## Library-matched metabolites in culture medium of the diatom Pseudo-nitzschia delicatissima

Pseudo-nitzschia delicatissima, a marine pennate diatom, was grown with its associated bacteria. Dissolved organic matter was extracted from the filtered medium and analysed by untargeted LC-MS/MS. Compounds were named by matching fragment spectra to libraries, so only a small fraction of the released molecules are named.

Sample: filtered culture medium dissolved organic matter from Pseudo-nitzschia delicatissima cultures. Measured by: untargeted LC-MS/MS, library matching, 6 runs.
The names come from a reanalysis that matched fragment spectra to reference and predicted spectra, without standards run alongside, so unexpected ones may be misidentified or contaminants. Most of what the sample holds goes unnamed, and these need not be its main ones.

• Dihydroactinidiolide — found in 6 of 6 runs
• Loliolide — found in 6 of 6 runs
• Lumichrome — found in 6 of 6 runs
• N6-Threonylcarbamoyladenosine — found in 5 of 6 runs
• N6-Succinyladenosine — found in 4 of 6 runs
• Zeatin — found in 4 of 6 runs

The matches include carotenoid breakdown products (dihydroactinidiolide, loliolide) and lumichrome, a riboflavin degradation product. Modified nucleosides from tRNA (N6-threonylcarbamoyladenosine) and the cytokinin zeatin are also matched; the cultures were not axenic, so bacteria may contribute some of these.